Title: Proteins of Percoll-purified liver mitochondria from wild-type C57BL/6J mice (rows 1–261 of 1047)

Mitochondria were purified from the livers of 3-month-old male wild-type mice by differential centrifugation and a discontinuous Percoll gradient, then digested and analysed by label-free mass spectrometry. The mice had been fed a diet containing deuterated leucine for 3 to 17 days before sampling as part of a protein-turnover study, so light and heavy signals were combined to give total protein amounts. These animals served as controls for mice lacking parkin, an E3 ubiquitin ligase involved in mitophagy; the study found that loss of parkin only slightly lengthened liver mitochondrial protein half-lives, suggesting basal mitophagy depends little on parkin.

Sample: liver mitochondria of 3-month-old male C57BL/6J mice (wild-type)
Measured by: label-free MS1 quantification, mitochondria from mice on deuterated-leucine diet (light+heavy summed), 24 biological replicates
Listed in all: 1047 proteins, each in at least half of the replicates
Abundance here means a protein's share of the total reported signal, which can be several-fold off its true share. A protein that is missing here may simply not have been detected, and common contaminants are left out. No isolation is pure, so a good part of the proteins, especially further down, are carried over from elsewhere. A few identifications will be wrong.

1. Catalase (Cat) | 12%, known location: peroxisome
2. Carbamoyl-phosphate synthase [ammonia], mitochondrial (Cps1) | 8.9%, known location: mitochondrion and nucleus
3. Sterol carrier protein 2 (Scp2) | 7.2%, known location: cytoplasm and peroxisome
4. Uricase (Uox) | 5.5%, known location: peroxisome and mitochondrion
5. Peroxisomal acyl-coenzyme A oxidase 1 (Acox1) | 4.4%, known location: peroxisome
6. Peroxisomal multifunctional enzyme type 2 (Hsd17b4) | 2%, known location: peroxisome
7. ATP synthase F(1) complex subunit alpha, mitochondrial (Atp5f1a) | 2%, known location: mitochondrion and cell membrane
8. ATP synthase F(1) complex catalytic subunit beta, mitochondrial (Atp5f1b) | 1.9%, known location: mitochondrion
9. Bifunctional epoxide hydrolase 2 (Ephx2) | 1.8%, known location: cytoplasm and peroxisome
10. 3-ketoacyl-CoA thiolase, mitochondrial (Acaa2) | 1.6%, known location: mitochondrion
11. 3-ketoacyl-CoA thiolase A, peroxisomal (Acaa1a) | 1.5%, known location: peroxisome
12. ATP-binding cassette sub-family D member 3 (Abcd3) | 1.2%, known location: peroxisome
13. Long-chain-fatty-acid--CoA ligase 1 (Acsl1) | 1.2%, known location: mitochondrion and peroxisome
14. Fatty acid-binding protein, liver (Fabp1) | 1.2%, known location: cytoplasm
15. Hydroxymethylglutaryl-CoA synthase, mitochondrial (Hmgcs2) | 1.2%, known location: mitochondrion
16. 3-ketoacyl-CoA thiolase B, peroxisomal (Acaa1b) | 0.94%, known location: peroxisome
17. Peroxisomal bifunctional enzyme (Ehhadh) | 0.9%, known location: peroxisome
18. Peroxisomal coenzyme A diphosphatase NUDT7 (Nudt7) | 0.71%, known location: peroxisome
19. Dehydrogenase/reductase SDR family member 4 (Dhrs4) | 0.7%, known location: peroxisome
20. Glutamate dehydrogenase 1, mitochondrial (Glud1) | 0.7%, known location: mitochondrion and endoplasmic reticulum
21. Betaine--homocysteine S-methyltransferase 1 (Bhmt) | 0.69%, known location: cytoplasm and cytosol
22. Aspartate aminotransferase, mitochondrial (Got2) | 0.69%, known location: mitochondrion and cell membrane
23. 2-Hydroxyacid oxidase 1 (Hao1) | 0.62%, known location: peroxisome
24. Pyruvate carboxylase, mitochondrial (Pc) | 0.59%, known location: mitochondrion
25. ADP/ATP translocase 2 (Slc25a5) | 0.58%, known location: mitochondrion and membrane
26. 2-hydroxyacyl-CoA lyase 1 (Hacl1) | 0.56%, known location: peroxisome
27. 60 kDa heat shock protein, mitochondrial (Hspd1) | 0.52%, known location: mitochondrion
28. Trifunctional enzyme subunit alpha, mitochondrial (Hadha) | 0.52%, known location: mitochondrion
29. Acyl-CoA dehydrogenase family member 11 (Acad11) | 0.51%, known location: peroxisome and mitochondrion
30. Peroxisomal sarcosine oxidase (Pipox) | 0.48%, known location: peroxisome
31. Acetyl-CoA acetyltransferase, mitochondrial (Acat1) | 0.46%, known location: mitochondrion
32. Fructose-bisphosphate aldolase B (Aldob) | 0.44%, known location: cytoplasm and cytosol
33. Peroxisomal acyl-coenzyme A oxidase 2 (Acox2) | 0.44%, known location: peroxisome
34. Sarcosine dehydrogenase, mitochondrial (Sardh) | 0.41%, known location: mitochondrion
35. Aldehyde dehydrogenase, mitochondrial (Aldh2) | 0.4%, known location: mitochondrion
36. Ornithine transcarbamylase, mitochondrial (Otc) | 0.38%, known location: mitochondrion
37. Carbonic anhydrase 3 (Ca3) | 0.37%, known location: cytoplasm
38. Electron transfer flavoprotein subunit alpha, mitochondrial (Etfa) | 0.35%, known location: mitochondrion
39. Peroxisomal 2,4-dienoyl-CoA reductase [(3E)-enoyl-CoA-producing] (Decr2) | 0.33%, known location: peroxisome
40. Glycerol-3-phosphate dehydrogenase [NAD(+)], cytoplasmic (Gpd1) | 0.32%, known location: cytoplasm
41. Succinate dehydrogenase [ubiquinone] flavoprotein subunit, mitochondrial (Sdha) | 0.32%, known location: mitochondrion
42. Dimethylglycine dehydrogenase, mitochondrial (Dmgdh) | 0.32%, known location: mitochondrion
43. Alcohol dehydrogenase 1 (Adh1) | 0.31%, known location: cytoplasm
44. Methylmalonate-semialdehyde/malonate-semialdehyde dehydrogenase [acylating], mitochondrial (Aldh6a1) | 0.31%, known location: mitochondrion
45. Electron transfer flavoprotein-ubiquinone oxidoreductase, mitochondrial (Etfdh) | 0.31%, known location: mitochondrion
46. Glutathione S-transferase kappa 1 (Gstk1) | 0.31%, known location: mitochondrion
47. Argininosuccinate synthase (Ass1) | 0.31%, known location: cytoplasm and cytosol
48. Alpha-methylacyl-CoA racemase (Amacr) | 0.3%, known location: peroxisome and mitochondrion
49. Protein disulfide-isomerase (P4hb) | 0.29%, known location: endoplasmic reticulum and melanosome
50. NADH-cytochrome b5 reductase 3 (Cyb5r3) | 0.28%, known location: endoplasmic reticulum and mitochondrion
51. Peroxisomal trans-2-enoyl-CoA reductase (Pecr) | 0.28%, known location: peroxisome
52. Spectrin alpha chain, non-erythrocytic 1 (Sptan1) | 0.28%, seen in 17 of 24, known location: cytoplasm and cytoskeleton
53. Cytochrome b-c1 complex subunit 2, mitochondrial (Uqcrc2) | 0.27%, known location: mitochondrion
54. Stress-70 protein, mitochondrial (Hspa9) | 0.27%, known location: mitochondrion and nucleus
55. Arginase-1 (Arg1) | 0.27%, known location: cytoplasm and cytoplasmic granule
56. Aconitate hydratase, mitochondrial (Aco2) | 0.26%, known location: mitochondrion
57. Endoplasmic reticulum chaperone BiP (Hspa5) | 0.26%, known location: endoplasmic reticulum and melanosome
58. Malate dehydrogenase, mitochondrial (Mdh2) | 0.26%, known location: mitochondrion
59. Glyceraldehyde-3-phosphate dehydrogenase (Gapdh) | 0.26%, known location: cytoplasm and cytosol
60. Trifunctional enzyme subunit beta, mitochondrial (Hadhb) | 0.26%, known location: mitochondrion and endoplasmic reticulum
61. Glutathione S-transferase P 1 (Gstp1/Gstp2) | 0.26%, known location: cytoplasm and mitochondrion
62. Cytochrome b-c1 complex subunit 1, mitochondrial (Uqcrc1) | 0.25%, known location: mitochondrion
63. Thiosulfate sulfurtransferase (Tst) | 0.25%, known location: mitochondrion
64. Delta-1-pyrroline-5-carboxylate dehydrogenase, mitochondrial (Aldh4a1) | 0.25%, known location: mitochondrion
65. Mitochondrial amidoxime reducing component 2 (Mtarc2) | 0.24%, known location: mitochondrion and peroxisome
66. Regucalcin (Rgn) | 0.23%, known location: cytoplasm
67. Electrogenic aspartate/glutamate antiporter SLC25A13, mitochondrial (Slc25a13) | 0.23%, known location: mitochondrion
68. ATP synthase peripheral stalk subunit d, mitochondrial (Atp5pd) | 0.23%, known location: mitochondrion
69. D-beta-hydroxybutyrate dehydrogenase, mitochondrial (Bdh1) | 0.23%, known location: mitochondrion
70. Fructose-1,6-bisphosphatase 1 (Fbp1) | 0.22%
71. Electron transfer flavoprotein subunit beta (Etfb) | 0.21%, known location: mitochondrion
72. Cytochrome b5 (Cyb5a) | 0.21%, known location: endoplasmic reticulum and microsome membrane
73. Elongation factor 1-alpha 1 (Eef1a1) | 0.21%, known location: cytoplasm and nucleus
74. 10 kDa heat shock protein, mitochondrial (Hspe1) | 0.21%, known location: mitochondrion
75. Peroxisomal carnitine O-octanoyltransferase (Crot) | 0.2%, known location: peroxisome
76. Glutathione S-transferase A3 (Gsta3) | 0.2%, known location: cytoplasm
77. Short-chain specific acyl-CoA dehydrogenase, mitochondrial (Acads) | 0.2%, known location: mitochondrion
78. Enoyl-CoA delta isomerase 2 (Eci2) | 0.2%, known location: mitochondrion and peroxisome
79. Peroxiredoxin-1 (Prdx1) | 0.2%, known location: cytoplasm
80. ATP synthase F(1) complex subunit gamma, mitochondrial (Atp5f1c) | 0.2%, known location: mitochondrion
81. Alpha-enolase (Eno1) | 0.19%, known location: cytoplasm and cell membrane
82. Adenosylhomocysteinase (Ahcy) | 0.19%, known location: cytoplasm and melanosome
83. Bile acid-CoA:amino acid N-acyltransferase (Baat) | 0.18%, known location: cytoplasm and cytosol
84. Fatty acid synthase (Fasn) | 0.18%, known location: cytoplasm and melanosome
85. Succinate dehydrogenase [ubiquinone] iron-sulfur subunit, mitochondrial (Sdhb) | 0.17%, known location: mitochondrion
86. 5-hydroxyisourate hydrolase (Urah) | 0.17%, known location: peroxisome
87. Malate dehydrogenase, cytoplasmic (Mdh1) | 0.16%, known location: cytoplasm and cytosol
88. Lon protease homolog 2, peroxisomal (Lonp2) | 0.16%, known location: peroxisome
89. Acyl-coenzyme A synthetase ACSM1, mitochondrial (Acsm1) | 0.16%, known location: mitochondrion
90. Superoxide dismutase [Cu-Zn] (Sod1) | 0.15%, known location: cytoplasm and nucleus
91. Cytochrome c1, heme protein, mitochondrial (Cyc1) | 0.15%, known location: mitochondrion
92. Cytosolic 10-formyltetrahydrofolate dehydrogenase (Aldh1l1) | 0.14%, known location: cytoplasm and cytosol
93. ATP synthase peripheral stalk subunit OSCP, mitochondrial (Atp5po) | 0.14%, known location: mitochondrion
94. Cytochrome c oxidase subunit 4 isoform 1, mitochondrial (Cox4i1) | 0.14%, known location: mitochondrion
95. L-lactate dehydrogenase A chain (Ldha) | 0.14%, known location: cytoplasm
96. Phytanoyl-CoA dioxygenase, peroxisomal (Phyh) | 0.14%, known location: peroxisome
97. Aldehyde dehydrogenase family 3 member A2 (Aldh3a2) | 0.14%, known location: membrane and microsome membrane
98. Amine oxidase [flavin-containing] B (Maob) | 0.14%, known location: mitochondrion
99. Non-selective voltage-gated ion channel VDAC1 (Vdac1) | 0.14%, known location: mitochondrion and cell membrane
100. von Willebrand factor A domain-containing protein 8 (Vwa8) | 0.14%, known location: mitochondrion
101. CDGSH iron-sulfur domain-containing protein 1 (Cisd1) | 0.13%, known location: mitochondrion
102. Isocitrate dehydrogenase [NADP] cytoplasmic (Idh1) | 0.13%, known location: cytoplasm and cytosol
103. Alpha-aminoadipic semialdehyde dehydrogenase (Aldh7a1) | 0.13%, known location: cytoplasm and cytosol
104. Acyl-CoA-binding protein (Dbi) | 0.13%, known location: endoplasmic reticulum and Golgi
105. 2,4-dienoyl-CoA reductase [(3E)-enoyl-CoA-producing], mitochondrial (Decr1) | 0.13%, known location: mitochondrion
106. Hydroxymethylglutaryl-CoA lyase, mitochondrial (Hmgcl) | 0.13%, known location: mitochondrion and peroxisome
107. 3-hydroxyacyl-CoA dehydrogenase type-2 (Hsd17b10) | 0.12%, known location: mitochondrion
108. Peptidyl-prolyl cis-trans isomerase A (Ppia) | 0.12%, known location: cytoplasm and secreted
109. Ornithine aminotransferase, mitochondrial (Oat) | 0.12%, known location: mitochondrion
110. Dihydrolipoyl dehydrogenase, mitochondrial (Dld) | 0.12%, known location: mitochondrion and nucleus
111. Cytochrome P450 2F2 (Cyp2f2) | 0.12%, known location: endoplasmic reticulum and microsome membrane
112. Medium-chain acyl-CoA ligase ACSF2, mitochondrial (Acsf2) | 0.11%, known location: mitochondrion
113. Glycine N-methyltransferase (Gnmt) | 0.11%, known location: cytoplasm
114. UDP-glucuronosyltransferase 2B17 (Ugt2b17) | 0.11%, known location: endoplasmic reticulum
115. Heat shock cognate 71 kDa protein (Hspa8) | 0.11%, known location: cytoplasm and melanosome
116. Glutaryl-CoA dehydrogenase, mitochondrial (Gcdh) | 0.11%, known location: mitochondrion
117. Endoplasmin (Hsp90b1) | 0.11%, known location: endoplasmic reticulum and sarcoplasmic reticulum lumen
118. Enoyl-CoA hydratase, mitochondrial (Echs1) | 0.11%, known location: mitochondrion
119. Indolethylamine N-methyltransferase (Inmt) | 0.11%, known location: cytoplasm
120. Long-chain specific acyl-CoA dehydrogenase, mitochondrial (Acadl) | 0.11%, known location: mitochondrion
121. Protein disulfide-isomerase A3 (Pdia3) | 0.1%, known location: endoplasmic reticulum and melanosome
122. Long-chain-fatty-acid--CoA ligase 5 (Acsl5) | 0.1%, known location: mitochondrion and endoplasmic reticulum
123. Carboxylesterase 3A (Ces3a) | 0.1%, known location: endoplasmic reticulum
124. Very long-chain specific acyl-CoA dehydrogenase, mitochondrial (Acadvl) | 0.1%, known location: mitochondrion
125. Succinate--CoA ligase [ADP/GDP-forming] subunit alpha, mitochondrial (Suclg1) | 0.1%, known location: mitochondrion
126. Protein NipSnap homolog 1 (Nipsnap1) | 0.1%, known location: mitochondrion
127. Triokinase/FMN cyclase (Tkfc) | 0.1%
128. Carboxylesterase 1D (Ces1d) | 0.099%, known location: endoplasmic reticulum and cytoplasm
129. Kynurenine 3-monooxygenase (Kmo) | 0.099%, known location: mitochondrion
130. NADH-ubiquinone oxidoreductase 75 kDa subunit, mitochondrial (Ndufs1) | 0.097%, known location: mitochondrion
131. Fumarate hydratase, mitochondrial (Fh) | 0.096%, known location: mitochondrion and cytoplasm
132. Cytochrome b5 type B (Cyb5b) | 0.095%, known location: mitochondrion
133. Peroxisomal succinyl-coenzyme A thioesterase (Acot4) | 0.094%, known location: peroxisome
134. Major urinary protein 2 (Mup2) | 0.093%, known location: secreted
135. Peroxiredoxin-6 (Prdx6) | 0.092%, known location: cytoplasm and lysosome
136. NADPH-dependent 3-keto-steroid reductase Hsd3b5 (Hsd3b5) | 0.091%, known location: endoplasmic reticulum and mitochondrion
137. Cytochrome P450 1A2 (Cyp1a2) | 0.091%, known location: endoplasmic reticulum and microsome membrane
138. Citrate synthase, mitochondrial (Cs) | 0.09%, known location: mitochondrion
139. Peroxiredoxin-5, mitochondrial (Prdx5) | 0.089%, known location: mitochondrion and cytoplasm
140. Prosaposin (Psap) | 0.085%, known location: secreted and lysosome
141. Apoptosis-inducing factor 1, mitochondrial (Aifm1) | 0.084%, known location: mitochondrion and cytoplasm
142. Estradiol 17 beta-dehydrogenase 5 (Akr1c6) | 0.083%
143. Alanine--glyoxylate aminotransferase (Agxt) | 0.083%, known location: peroxisome and mitochondrion
144. Sterol 26-hydroxylase, mitochondrial (Cyp27a1) | 0.083%, known location: mitochondrion
145. Mitochondrial amidoxime-reducing component 1 (Mtarc1) | 0.083%, known location: mitochondrion and membrane
146. Intermembrane lipid transfer protein VPS13A (Vps13a) | 0.083%, seen in 23 of 24, known location: mitochondrion and endoplasmic reticulum
147. Serine hydrolase BPHL (Bphl) | 0.082%, known location: mitochondrion
148. Solute carrier family 25 member 3 (Slc25a3) | 0.082%, known location: mitochondrion
149. Peroxisomal membrane protein 2 (Pxmp2) | 0.081%, seen in 23 of 24, known location: peroxisome
150. Cytochrome P450 2A12 (Cyp2a12) | 0.079%, known location: endoplasmic reticulum and microsome membrane
151. Alpha-aminoadipic semialdehyde synthase, mitochondrial (Aass) | 0.079%, known location: mitochondrion
152. Glycine N-acyltransferase (Glyat) | 0.078%, known location: mitochondrion
153. Phosphoglycerate kinase 1 (Pgk1) | 0.078%, known location: cytoplasm and cytosol
154. Prohibitin 1 (Phb1) | 0.078%, known location: mitochondrion and nucleus
155. Selenium-binding protein 2 (Selenbp2) | 0.077%, known location: nucleus and cytoplasm
156. Cytochrome c oxidase subunit 5A, mitochondrial (Cox5a) | 0.076%, known location: mitochondrion
157. Actin, cytoplasmic 1 (Actb) | 0.076%, known location: cytoplasm and cytoskeleton
158. 2-iminobutanoate/2-iminopropanoate deaminase (Rida) | 0.076%, known location: cytoplasm and nucleus
159. Cytochrome P450 2E1 (Cyp2e1) | 0.076%, known location: endoplasmic reticulum and microsome membrane
160. Delta(3,5)-Delta(2,4)-dienoyl-CoA isomerase, mitochondrial (Ech1) | 0.073%, known location: mitochondrion and peroxisome
161. 4-hydroxyphenylpyruvate dioxygenase (Hpd) | 0.072%, known location: cytoplasm and endoplasmic reticulum
162. Flavin-containing monooxygenase 5 (Fmo5) | 0.072%, known location: microsome membrane and endoplasmic reticulum
163. Pyruvate dehydrogenase E1 component subunit beta, mitochondrial (Pdhb) | 0.071%, known location: mitochondrion
164. Choline dehydrogenase, mitochondrial (Chdh) | 0.069%, known location: mitochondrion
165. Carboxylesterase 1F (Ces1f) | 0.069%, known location: lipid droplet and cytoplasm
166. NADH dehydrogenase [ubiquinone] flavoprotein 1, mitochondrial (Ndufv1) | 0.069%, known location: mitochondrion
167. Dolichyl-diphosphooligosaccharide--protein glycosyltransferase subunit 1 (Rpn1) | 0.069%, known location: endoplasmic reticulum
168. Prostaglandin reductase-3 (Ptgr3) | 0.068%, known location: peroxisome
169. UDP-glucuronosyltransferase 1A6 (Ugt1a6) | 0.067%, known location: microsome and endoplasmic reticulum
170. Adenylate kinase 2, mitochondrial (Ak2) | 0.066%, known location: mitochondrion
171. Thioredoxin-dependent peroxide reductase, mitochondrial (Prdx3) | 0.066%, known location: mitochondrion and cytoplasm
172. Retinol dehydrogenase 7 (Rdh7) | 0.065%, known location: microsome and endoplasmic reticulum
173. Membrane-associated progesterone receptor component 1 (Pgrmc1) | 0.065%, known location: microsome membrane and endoplasmic reticulum
174. Carnitine O-palmitoyltransferase 2, mitochondrial (Cpt2) | 0.065%, known location: mitochondrion
175. Succinate--CoA ligase [GDP-forming] subunit beta, mitochondrial (Suclg2) | 0.063%, known location: mitochondrion
176. Cytochrome c oxidase subunit 7A2, mitochondrial (Cox7a2) | 0.062%, known location: mitochondrion
177. Dihydrolipoyllysine-residue succinyltransferase component of 2-oxoglutarate dehydrogenase complex, mitochondrial (Dlst) | 0.062%, known location: mitochondrion and nucleus
178. ATP synthase peripheral stalk subunit b, mitochondrial (Atp5pb) | 0.061%, known location: mitochondrion
179. Non-selective voltage-gated ion channel VDAC2 (Vdac2) | 0.061%, known location: mitochondrion and membrane
180. Large ribosomal subunit protein eL30 (Rpl30) | 0.061%, known location: cytoplasm
181. Elongation factor Tu, mitochondrial (Tufm) | 0.06%, known location: mitochondrion
182. T-complex protein 1 subunit gamma (Cct3) | 0.06%, seen in 23 of 24, known location: cytoplasm
183. Glutathione peroxidase 1 (Gpx1) | 0.06%, known location: cytoplasm and mitochondrion
184. Cytochrome P450 2C37 (Cyp2c37) | 0.06%, known location: endoplasmic reticulum and microsome membrane
185. Methylcrotonoyl-CoA carboxylase subunit alpha, mitochondrial (Mccc1) | 0.058%, known location: mitochondrion
186. MICOS complex subunit Mic60 (Immt) | 0.057%, known location: mitochondrion
187. Long-chain fatty acid transport protein 2 (Slc27a2) | 0.057%, known location: endoplasmic reticulum and peroxisome
188. Isovaleryl-CoA dehydrogenase, mitochondrial (Ivd) | 0.055%, known location: mitochondrion
189. NAD-capped RNA hydrolase NUDT12 (Nudt12) | 0.055%, known location: cytoplasm and peroxisome
190. Calreticulin (Calr) | 0.055%, known location: endoplasmic reticulum and cytoplasm
191. Aldehyde dehydrogenase 1A1 (Aldh1a1) | 0.054%, known location: cytoplasm and cytosol
192. Pyruvate kinase PKLR (Pklr) | 0.054%
193. Cytochrome c, somatic (Cycs) | 0.054%, known location: mitochondrion
194. Cytochrome c oxidase subunit 2 (Mtco2) | 0.054%, known location: mitochondrion
195. Cytochrome c oxidase subunit 5B, mitochondrial (Cox5b) | 0.054%, known location: mitochondrion
196. Maleylacetoacetate isomerase (Gstz1) | 0.053%, known location: cytoplasm
197. Sodium/potassium-transporting ATPase subunit alpha-1 (Atp1a1) | 0.053%, known location: cell membrane and basolateral cell membrane
198. ATP synthase F(1) complex subunit delta, mitochondrial (Atp5f1d) | 0.052%, known location: mitochondrion
199. Glutathione S-transferase Mu 1 (Gstm1) | 0.052%, known location: cytoplasm
200. Propionyl-CoA carboxylase alpha chain, mitochondrial (Pcca) | 0.052%, known location: mitochondrion
201. Mitochondrial ornithine transporter 1 (Slc25a15) | 0.052%, known location: mitochondrion
202. Leucine-rich PPR motif-containing protein, mitochondrial (Lrpprc) | 0.051%, known location: mitochondrion and nucleus
203. Cytochrome P450 2D26 (Cyp2d26) | 0.051%, known location: endoplasmic reticulum and microsome membrane
204. Isocitrate dehydrogenase [NADP], mitochondrial (Idh2) | 0.051%, known location: mitochondrion
205. Superoxide dismutase [Mn], mitochondrial (Sod2) | 0.05%, known location: mitochondrion
206. ATP synthase F(0) complex subunit 8 (Mtatp8) | 0.05%, known location: mitochondrion
207. Long-chain fatty acid transport protein 5 (Slc27a5) | 0.049%, known location: endoplasmic reticulum and microsome
208. Hydroxyacyl-coenzyme A dehydrogenase, mitochondrial (Hadh) | 0.049%, known location: mitochondrion and nucleus
209. Putative protein-lysine deacylase ABHD14B (Abhd14b) | 0.048%, known location: cytoplasm and nucleus
210. Carnitine O-palmitoyltransferase 1, liver isoform (Cpt1a) | 0.048%, known location: mitochondrion
211. Peroxisomal membrane protein 4 (Pxmp4) | 0.048%, known location: peroxisome
212. Alanine--glyoxylate aminotransferase 2, mitochondrial (Agxt2) | 0.048%, known location: mitochondrion
213. Hydroxysteroid dehydrogenase-like protein 2 (Hsdl2) | 0.048%, known location: peroxisome and mitochondrion
214. Sulfite oxidase, mitochondrial (Suox) | 0.048%, known location: mitochondrion
215. Cathepsin D (Ctsd) | 0.048%, known location: lysosome and melanosome
216. Enoyl-CoA delta isomerase 1, mitochondrial (Eci1) | 0.047%, known location: mitochondrion
217. NADH dehydrogenase [ubiquinone] iron-sulfur protein 2, mitochondrial (Ndufs2) | 0.047%, known location: mitochondrion
218. UDP-glucuronosyltransferase 1A1 (Ugt1a1) | 0.047%, known location: endoplasmic reticulum
219. Cytochrome c oxidase subunit 6B1 (Cox6b1) | 0.046%, known location: mitochondrion
220. 4-hydroxy-2-oxoglutarate aldolase, mitochondrial (Hoga1) | 0.045%, known location: mitochondrion
221. Glycine N-acyltransferase-like protein Keg1 (Keg1) | 0.045%, known location: cytoplasm and cytoskeleton
222. Large ribosomal subunit protein uL18 (Rpl5) | 0.045%, seen in 23 of 24, known location: cytoplasm and nucleus
223. Acetyl-coenzyme A thioesterase (Acot12) | 0.045%, known location: cytoplasm and cytosol
224. Pyruvate dehydrogenase E1 component subunit alpha, somatic form, mitochondrial (Pdha1) | 0.045%, known location: mitochondrion
225. Cytochrome b-c1 complex subunit 8 (Uqcrq) | 0.045%, known location: mitochondrion
226. Glutamine synthetase (Glul) | 0.044%, known location: cytoplasm and cytosol
227. ATP synthase F(0) complex subunit g, mitochondrial (Atp5mg) | 0.044%, known location: mitochondrion
228. Peroxisomal membrane protein PEX14 (Pex14) | 0.043%, known location: peroxisome
229. Glycogen phosphorylase, liver form (Pygl) | 0.043%, known location: cytoplasm and cytosol
230. Peroxisomal biogenesis factor 3 (Pex3) | 0.043%, known location: peroxisome
231. Methylmalonyl-CoA mutase, mitochondrial (Mmut) | 0.043%, known location: mitochondrion and cytoplasm
232. Cytochrome P450 2D10 (Cyp2d10) | 0.043%, known location: endoplasmic reticulum and microsome membrane
233. Succinate--CoA ligase [ADP-forming] subunit beta, mitochondrial (Sucla2) | 0.043%, known location: mitochondrion
234. Peroxisomal membrane protein PEX16 (Pex16) | 0.042%, known location: peroxisome
235. Large ribosomal subunit protein uL10 (Rplp0) | 0.042%, seen in 23 of 24, known location: nucleus and cytoplasm
236. Arylacetamide deacetylase (Aadac) | 0.042%, known location: endoplasmic reticulum and microsome membrane
237. 3-hydroxyisobutyrate dehydrogenase, mitochondrial (Hibadh) | 0.042%, known location: mitochondrion
238. Acyl-coenzyme A diphosphatase NUDT19 (Nudt19) | 0.042%, seen in 23 of 24, known location: peroxisome
239. Sorbitol dehydrogenase (Sord) | 0.042%, known location: mitochondrion and cell projection
240. Large ribosomal subunit protein uL1 (Rpl10a) | 0.042%, known location: cytoplasm
241. 2-oxoglutarate dehydrogenase complex component E1 (Ogdh) | 0.042%, known location: mitochondrion and nucleus
242. Disheveled-associated activator of morphogenesis 1 (Daam1) | 0.042%, seen in 23 of 24, known location: cytoplasm and cytoskeleton
243. Hydroxyacylglutathione hydrolase, mitochondrial (Hagh) | 0.041%, known location: mitochondrion and cytoplasm
244. Medium-chain specific acyl-CoA dehydrogenase, mitochondrial (Acadm) | 0.041%, known location: mitochondrion
245. Prohibitin-2 (Phb2) | 0.04%, known location: mitochondrion and cytoplasm
246. Very-long-chain 3-oxoacyl-CoA reductase (Hsd17b12) | 0.04%, known location: endoplasmic reticulum
247. Large ribosomal subunit protein uL11 (Rpl12) | 0.04%, known location: cytoplasm
248. Dihydrolipoyllysine-residue acetyltransferase component of pyruvate dehydrogenase complex, mitochondrial (Dlat) | 0.04%, known location: mitochondrion
249. Endoribonuclease LACTB2 (Lactb2) | 0.04%, known location: mitochondrion
250. Dolichyl-diphosphooligosaccharide--protein glycosyltransferase subunit 2 (Rpn2) | 0.039%, known location: endoplasmic reticulum
251. Epoxide hydrolase 1 (Ephx1) | 0.039%, known location: microsome membrane and endoplasmic reticulum
252. Mitochondrial carrier homolog 2 (Mtch2) | 0.039%, known location: mitochondrion
253. Argininosuccinate lyase (Asl) | 0.039%
254. Large ribosomal subunit protein eL8 (Rpl7a) | 0.039%, known location: cytoplasm
255. Mitochondrial carnitine/acylcarnitine carrier protein (Slc25a20) | 0.039%, known location: mitochondrion
256. Tubulin alpha-1C chain (Tuba1c/Tuba8) | 0.039%, known location: cytoplasm and cytoskeleton
257. NADH dehydrogenase [ubiquinone] 1 alpha subcomplex subunit 8 (Ndufa8) | 0.039%, seen in 23 of 24, known location: mitochondrion
258. Transketolase (Tkt) | 0.038%
259. GTP:AMP phosphotransferase AK3, mitochondrial (Ak3) | 0.038%, known location: mitochondrion
260. Guanidino acid hydrolase, mitochondrial (Agmat) | 0.038%, known location: mitochondrion
261. Microsomal triglyceride transfer protein large subunit (Mttp) | 0.038%, known location: endoplasmic reticulum and Golgi

Peroxisomal enzymes such as catalase, uricase, Acox1 and Scp2 rank alongside the mitochondrial urea-cycle enzyme carbamoyl-phosphate synthase 1 and ATP synthase subunits. Peroxisomes co-sediment with mitochondria on Percoll gradients, so this is an enriched organelle fraction rather than pure mitochondria. Fatty acid oxidation and ketogenesis enzymes (Acaa2, Hadha, Hmgcs2) are also prominent, as expected for liver.